H1-2 (Histone H1.2) in Homo sapiens [P16403] (entries 1 to 288 of 1154)

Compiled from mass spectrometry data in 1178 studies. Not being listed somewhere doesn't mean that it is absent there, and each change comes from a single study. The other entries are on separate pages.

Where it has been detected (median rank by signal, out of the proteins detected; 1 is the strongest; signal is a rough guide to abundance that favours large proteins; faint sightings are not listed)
- H460 cells | #4 of 6500 (1 study)
- A375R cells | #4 of 5600 (1 study)
- KCNR cells | #5 of 8700 (1 study)
- Merkel cell carcinoma xenograft tumor (Homo sapiens with Mus musculus) | #6 of 11000 (1 study)
- TT cells | #7 of 8100 (1 study)
- skin-derived mast cells | #6 of 4100 (1 study)
- COR-L24 cells | #9 of 8500 (1 study)
- kidney organoids | #6 of 3800 (2 studies, 5 to 8)
- iPSC-derived dopaminergic neurons | #10 of 8800 (1 study)
- gastric cancer cell lines | #10 of 7500 (1 study)
- LGG275 astrocytoma cells | #9 of 5300 (1 study)
- KYSE-270 cells | #12 of 8300 (1 study)
- CD8+ CAR-T cells | #11 of 6400 (1 study)
- tonsil | #10 of 5000 (1 study)
- regulatory T cells | #8 of 3100 (1 study)
- conventional CD4+ T cells | #8 of 3000 (1 study)
- induced regulatory T cells | #9 of 3500 (1 study)
- NBL-S cells | #10 of 3900 (1 study)
- thymus | #9 of 3100 (1 study)
- MAST109 cells | #16 of 8700 (1 study)
- spleen | #10 of 3200 (1 study)
- medulloblastoma tumor | #17 of 8300 (1 study)
- jejunal mucosa | #15 of 6400 (1 study)
- ERα-CALUX cells | #14 of 4700 (1 study)
- jejunal enterocytes | #17 of 6200 (1 study)
- PNT1A cells | #16 of 5300 (1 study)
- RCC4 cells | #18 of 6300 (1 study)
- BT40 cells | #16 of 4600 (1 study)
- pluripotent stem cell-derived neurons | #15 of 4100 (1 study)
- ML-2 cells | #18 of 5800 (1 study)
- DAOY cells | #18 of 5900 (2 studies, 12 to 25)
- HEL cells | #18 of 5500 (1 study)
- HPB-ALL cells | #14 of 3200 (1 study)
- adrenal gland | #20 of 6300 (1 study)
- RH36 cells | #17 of 4300 (1 study)
- cardiac organoids | #16 of 3700 (1 study)
- SD-1 cells | #20 of 5700 (1 study)
- SUP-T1 cells | #15 of 3100 (1 study)
- PEER cells | #16 of 3400 (1 study)
- ME-1 cells | #21 of 5800 (1 study)
- SKM-1 cells | #22 of 6000 (1 study)
- SEM cells | #26 of 8100 (1 study)
- MOLT-16 cells | #17 of 3400 (1 study)
- P12-ICHIKAWA cells | #17 of 3300 (1 study)
- gastric tumor tissue immune cells | #12 of 1600 (1 study)
- CCRF-CEM cells | #18 of 3600 (1 study)
- PLB-985 cells | #23 of 5900 (1 study)
- metastatic pancreatic ductal adenocarcinoma tumor | #25 of 7000 (1 study)
- RS4;11 cells | #23 of 5800 (1 study)
- SU.86.86 cells | #27 of 7900 (1 study)
- CD4+ CAR-T cells | #22 of 5100 (1 study)
- KG-1a cells | #24 of 6000 (1 study)
- olfactory bulb | #18 of 3300 (1 study)
- EOL-1 cells | #24 of 5900 (1 study)
- SIG-M5 cells | #24 of 5800 (1 study)
- HEL92.1.7 cells | #24 of 5800 (1 study)
- double-positive cells | #24 of 5800 (1 study)
- Ewing sarcoma xenograft tumors (Homo sapiens with Mus musculus) | #24 of 5600 (1 study)
- activated CD4+ T cells | #19 of 3400 (1 study)
- PL-21 cells | #27 of 5700 (1 study)
- neural progenitor cells | #29 of 6500 (4 studies, 4 to 380)
- JeKo-1 cells | #27 of 5500 (1 study)
- SET-2 cells | #29 of 5900 (1 study)
- SK-MEL-239 cells | #26 of 4700 (1 study)
- prostate cancer cells | #32 of 7100 (3 studies, 25 to 60)
- chorionic villus | #10 of 680 (1 study)
- peripheral blood AML blasts | #29 of 5500 (1 study)
- iPSC-derived cardiac cells | #33 of 6800 (1 study)
- KG-1 cells | #32 of 6000 (1 study)
- peripheral blood leukemia cells | #33 of 5600 (3 studies, 19 to 34)
- OCI-AML5 cells | #34 of 5900 (1 study)
- SU-DIPGXIII cells | #23 of 2600 (1 study)
- jejunal enteroids | #37 of 6700 (1 study)
- A549-ACE2 cells | #35 of 5700 (3 studies, 27 to 1600)
- CD8+ T cells | #21 of 2000 (2 studies, 6 to 36)
- telencephalic organoids | #37 of 5900 (1 study)
- UT-7 cells | #37 of 5900 (1 study)
- A549-ACE2 cells (Homo sapiens with Severe acute respiratory syndrome-related coronavirus) | #37 of 5700 (1 study)
- MM6 cells | #38 of 5900 (1 study)
- aortic smooth muscle cells | #36 of 5300 (1 study)
- OCI-AML3 cells | #33 of 4300 (3 studies, 17 to 410)
- low-density neutrophils | #29 of 3200 (1 study)
- head and neck squamous cell carcinoma tumor | #49 of 9200 (1 study)
- Expi293F cells | #30 of 3400 (1 study)
- myocardium | #40 of 6000 (1 study)
- neurons | #40 of 5800 (1 study)
- oral squamous cell carcinoma | #36 of 4600 (1 study)
- SK-N-BE(2) cells (Homo sapiens with Human alphaherpesvirus 3) | #40 of 5600 (1 study)
- SKOV3-IP1 cells | #43 of 6300 (1 study)
- A549-ACE2 cells (Homo sapiens with Severe acute respiratory syndrome coronavirus 2) | #41 of 5700 (3 studies, 36 to 1800)
- SK-HEP-1 cells | #33 of 3600 (1 study)
- frontal lobe | #30 of 3000 (1 study)
- HSB-2 cells | #32 of 3300 (1 study)
- RD cells | #50 of 7700 (2 studies, 13 to 87)
- C1R cells | #27 of 2200 (1 study)
- HSMM-C3 cells | #37 of 4100 (1 study)
- CD34+ bone marrow cells | #38 of 4100 (1 study)
- Mono-Mac-6 cells | #46 of 6000 (1 study)
- MOLM-13 cells | #53 of 7600 (2 studies, 31 to 75)
- glioblastoma stem cells | #33 of 2900 (2 studies, 17 to 49)
- LOUCY cells | #37 of 3600 (1 study)
- CD4+ T cells | #32 of 2700 (5 studies, 1 to 900)
- SK-N-SH cells (Homo sapiens with Japanese encephalitis virus) | #35 of 3200 (1 study)
- KARPAS-45 cells | #36 of 3400 (1 study)
- placental villi (Homo sapiens with Zika virus) | #36 of 3200 (1 study)
- placental villi | #38 of 3200 (1 study)
- bile duct | #20 of 880 (1 study)
- Huh-7 Lunet cells | #36 of 2700 (1 study)
- SW480 and SW620 cells | #42 of 3700 (1 study)
- SK-N-SH cells | #40 of 3300 (1 study)
- interventricular septum | #52 of 5400 (1 study)
- medial ganglionic eminence | #20 of 760 (1 study)
- SK-N-SH cells (Homo sapiens with West Nile virus) | #41 of 3200 (1 study)
- Mast97 cells | #72 of 8700 (1 study)
- intermediate monocytes | #51 of 4100 (1 study)
- ventricular zone | #41 of 2600 (1 study)
- esophageal epithelium | #41 of 2500 (1 study)
- IMR-32 cells | #47 of 3200 (1 study)
- trigeminal ganglion | #40 of 2300 (1 study)
- cultured cancer cells | #77 of 8300 (1 study)
- melanoma tumor | #45 of 2700 (1 study)
- dermal interstitial fluid | #31 of 1300 (1 study)
- brain organoids (Homo sapiens with Oropouche virus) | #64 of 5200 (1 study)
- HEK293 cells | #63 of 5100 (45 studies, middle half 17 to 420)
- thyroid gland | #48 of 2800 (2 studies, 17 to 79)
- C3A cells | #53 of 3400 (1 study)
- enteroids | #72 of 6300 (1 study)
- SH-SY5Y cells | #77 of 7100 (13 studies, middle half 40 to 830)
- neuroblastoma cells | #48 of 2700 (2 studies, 23 to 73)
- A549 cells (Homo sapiens with Influenza A virus) | #87 of 8600 (3 studies, 73 to 940)
- breast cell lines | #46 of 2300 (1 study)
- PC-3 cells | #76 of 6400 (5 studies, 43 to 2300)
- MCF7-TR cells | #34 of 1300 (1 study)
- cholangiocytes | #84 of 7500 (1 study)
- pancreatic β-like cell spheroids | #48 of 2400 (1 study)
- BE(2)-C cells | #74 of 5400 (2 studies, 4 to 140)
- 786-O cells | #38 of 1400 (2 studies, 8 to 68)
- BJ-5ta cells | #83 of 6400 (1 study)
- intestine | #51 of 2400 (2 studies, 32 to 70)
- lentoid bodies | #98 of 8700 (1 study)
- lateral ganglionic eminence | #30 of 770 (1 study)
- MDA-MB-435 cells | #49 of 2000 (1 study)
- differentiated SH-SY5Y cells | #40 of 1300 (1 study)
- skeletal muscle interstitial fluid | #22 of 380 (1 study)
- articular chondrocytes | #72 of 4000 (2 studies, 20 to 120)
- 22Rv1 cells | #84 of 5100 (8 studies, middle half 41 to 720)
- SK-N-BE(2) cells | #94 of 6600 (2 studies, 24 to 160)
- T24 cells | #64 of 3000 (3 studies, 6 to 560)
- LNCaP AI cells | #98 of 6700 (1 study)
- THP-1 cells (Homo sapiens with Semliki Forest virus) | #84 of 4900 (1 study)
- BT-20 cells | #110 of 8100 (1 study)
- Ishikawa cells | #89 of 5400 (2 studies, 19 to 160)
- ALL-SIL cells | #72 of 3300 (1 study)
- duodenum | #43 of 1200 (1 study)
- GAMG cells | #110 of 7000 (2 studies, 44 to 170)
- Huh7 xenograft tumor (Homo sapiens with Mus musculus) | #85 of 4400 (1 study)
- LPS141 cells | #110 of 6600 (1 study)
- cortical neurons | #61 of 2200 (1 study)
- AC16 cells (Homo sapiens with Severe acute respiratory syndrome coronavirus 2) | #87 of 4400 (1 study)
- exocrine pancreas parenchyma | #66 of 2500 (1 study)
- SCC13 cells | #88 of 4400 (1 study)
- KM12 cells | #100 of 5500 (2 studies, 43 to 160)
- OVCAR-3 cells | #120 of 7300 (3 studies, 92 to 1300)
- CD3+ T cells | #79 of 3100 (1 study)
- HBEC3-KT cells | #97 of 4600 (1 study)
- EA.hy926 cells | #130 of 7900 (2 studies, 55 to 200)
- CD34+ hematopoietic stem/progenitor cells | #120 of 7000 (1 study)
- synovial fibroblasts | #110 of 6000 (1 study)
- umbilical vein endothelial cells | #110 of 5400 (5 studies, 57 to 1300)
- Jurkat cells | #110 of 5000 (16 studies, middle half 30 to 570)
- PC-3 and PC-3M cells | #77 of 2600 (1 study)
- K562 cells | #120 of 5900 (16 studies, middle half 52 to 530)
- U2OS cells | #120 of 5200 (14 studies, middle half 31 to 800)
- urinary bladder | #110 of 4600 (1 study)
- colorectal tumor | #100 of 3600 (4 studies, 44 to 2100)
- thyroid | #76 of 1900 (2 studies, 49 to 100)
- striatum | #50 of 840 (1 study)
- dorsal subventricular zone | #49 of 770 (1 study)
- HT-29 cells | #150 of 7100 (6 studies, 7 to 2200)
- iPSC-derived cardiomyocytes | #120 of 4600 (4 studies, 11 to 1200)
- hematopoietic stem cells | #110 of 3500 (1 study)
- HFE cells | #74 of 1700 (1 study)
- myotubes | #110 of 3700 (2 studies, 100 to 120)
- dental pulp stem cells | #120 of 4400 (1 study)
- TIG-3 cells | #150 of 6700 (1 study)
- HK-2 cells (Homo sapiens with Severe acute respiratory syndrome coronavirus 2) | #120 of 4300 (1 study)
- MDA-MB-231-LM2 cells | #140 of 5600 (1 study)
- EBC-1 cells | #160 of 7100 (1 study)
- SK-N-SH cells (Homo sapiens with Severe acute respiratory syndrome coronavirus 2) | #130 of 4600 (1 study)
- iPSC-derived myoblasts | #150 of 5700 (1 study)
- macrophages | #120 of 3900 (1 study)
- pancreatic stroma | #92 of 2000 (1 study)
- gastric tumor stroma | #81 of 1500 (1 study)
- B-ALL cells | #90 of 1800 (1 study)
- Ewing sarcoma cells | #190 of 7300 (1 study)
- NCI-H2030 cells | #170 of 5600 (2 studies, 88 to 250)
- small intestine epithelium | #68 of 890 (1 study)
- GP2d cells | #180 of 6200 (1 study)
- hippocampal graft (Homo sapiens with Mus musculus) | #200 of 7600 (1 study)
- T-ALL cells | #160 of 4800 (2 studies, 14 to 310)
- N/TERT-1 keratinocytes | #200 of 6900 (1 study)
- peripheral blood leukocytes | #150 of 4100 (1 study)
- A375 cells | #170 of 5400 (12 studies, middle half 18 to 410)
- right atrium | #170 of 5200 (2 studies, 170 to 180)
- high-grade glioma | #140 of 3500 (2 studies, 35 to 250)
- epithelial cells | #130 of 2900 (1 study)
- valve interstitial cells | #210 of 7600 (1 study)
- SW48 cells | #140 of 3400 (1 study)
- NLF cells | #150 of 3600 (1 study)
- OCI cells | #130 of 2900 (1 study)
- liver spheroids | #190 of 5900 (1 study)
- HSC-6 cells | #140 of 3200 (1 study)
- skin organoid epidermis | #210 of 7100 (1 study)
- left atrium | #180 of 5300 (1 study)
- outer annulus fibrosus | #97 of 1500 (1 study)
- RKO cells | #180 of 5200 (9 studies, middle half 160 to 450)
- placenta | #100 of 1500 (2 studies, 37 to 160)
- HFF-1 cells (Homo sapiens with Human betaherpesvirus 5) | #180 of 5100 (1 study)
- iPSC-derived cardioids | #180 of 4600 (1 study)
- HL-60 cells | #190 of 5400 (5 studies, 23 to 3400)
- bone marrow mesenchymal stromal cells | #200 of 5800 (1 study)
- cerebral organoids | #190 of 5100 (8 studies, middle half 83 to 250)
- PeTa cells | #160 of 3700 (1 study)
- sonicate fluid | #120 of 1900 (2 studies, 110 to 130)
- SW1463 cells | #260 of 8600 (1 study)
- breast | #140 of 2600 (3 studies, 55 to 300)
- HepG2 cells | #240 of 7200 (15 studies, middle half 50 to 750)
- cerebral cortex | #190 of 4600 (6 studies, 84 to 2400)
- WPMY-1 cells | #160 of 3100 (1 study)
- SW620 cells | #170 of 3500 (5 studies, 35 to 740)
- MV4-11 cells | #230 of 6300 (6 studies, 21 to 990)
- lymph node | #130 of 2000 (1 study)
- T-REx-293 cells | #250 of 7100 (2 studies, 110 to 380)
- SCC-25 cells | #170 of 3300 (1 study)
- SK-N-BE(2)-C cells | #210 of 4700 (1 study)
- 2102Ep cells | #170 of 3200 (1 study)
- glomeruli | #120 of 1600 (3 studies, 12 to 190)
- A549 cells | #250 of 6200 (27 studies, middle half 70 to 870)
- cortical plate | #160 of 2600 (1 study)
- monocyte-derived macrophages | #210 of 4300 (7 studies, 24 to 3500)
- LX-2 cells | #280 of 7300 (2 studies, 130 to 420)
- cerebellar white matter | #97 of 890 (1 study)
- Ramos cells | #260 of 6600 (3 studies, 85 to 480)
- MIA PaCa-2 cells | #250 of 5600 (8 studies, middle half 130 to 910)
- NCI-H1975 cells | #180 of 3000 (1 study)
- SK-BR-3 cells | #250 of 5700 (2 studies)
- iPSC-derived macrophages | #200 of 3700 (3 studies, 72 to 1400)
- BEAS-2B cells | #140 of 1700 (2 studies, 52 to 230)
- dental plaque (microbial community with Homo sapiens) | #170 of 2500 (1 study)
- HepAD38 cells | #230 of 4400 (1 study)
- KM12L4a cells | #260 of 5600 (1 study)
- HCT116 cells | #260 of 5900 (26 studies, middle half 62 to 880)
- THP-1 cells | #270 of 5900 (7 studies, 15 to 2200)
- U-87 MG cells | #250 of 4900 (2 studies, 67 to 420)
- choroid plexus organoids | #280 of 6300 (1 study)
- CHLA-266 cells | #180 of 2700 (1 study)
- HAP1 cells | #300 of 7100 (9 studies, middle half 260 to 720)
- lung airway cells | #140 of 1500 (1 study)
- SQ20B cells | #200 of 3200 (1 study)
- ocular surface | #140 of 1600 (1 study)
- MelJuSo cells | #290 of 6700 (1 study)
- SW480 cells | #290 of 6500 (7 studies, 36 to 2700)
- HEK293T cells (Homo sapiens with Human immunodeficiency virus 2) | #100 of 820 (1 study)
- brain endothelial cells | #340 of 8500 (1 study)
- RPTEC/TERT1 cells | #210 of 3300 (2 studies, 81 to 340)
- Burkitt lymphoma tumor | #250 of 4900 (1 study)
- meninges | #190 of 2800 (2 studies, 140 to 250)
- T47D cells | #280 of 5700 (4 studies, 19 to 2500)
- NCI-H838 cells | #200 of 3100 (1 study)
- cortical organoids | #260 of 4800 (5 studies, 28 to 1300)
- MCF7 cells | #240 of 4200 (27 studies, middle half 68 to 690)
- DLD-1 cells | #250 of 4200 (8 studies, middle half 140 to 560)
- SCC61 cells | #220 of 3300 (1 study)
- SK-MEL-28 cells | #210 of 3100 (1 study)
- HEK293T cells (Homo sapiens with Human immunodeficiency virus 1) | #110 of 800 (1 study)
- neutrophils | #210 of 2900 (5 studies, 18 to 880)
- U-937 cells | #280 of 4900 (7 studies, 4 to 2100)
- left ventricle | #280 of 5000 (3 studies, 200 to 1300)
- SK-OV-3 cells | #210 of 2800 (4 studies, 9 to 340)
- LM3 cells | #290 of 5300 (1 study)
- neuroepithelial stem cells | #230 of 3200 (1 study)
- ascending colon | #190 of 2300 (1 study)
- endothelial colony forming cells | #380 of 8300 (1 study)
- JSQ-3 cells | #240 of 3300 (1 study)
- heart | #270 of 4200 (3 studies, 260 to 570)
- SUM159PT cells | #310 of 5500 (5 studies, 19 to 1000)
- iPSC-derived neural cells | #380 of 8300 (1 study)
- HEK293T cells | #310 of 5400 (37 studies, middle half 31 to 920)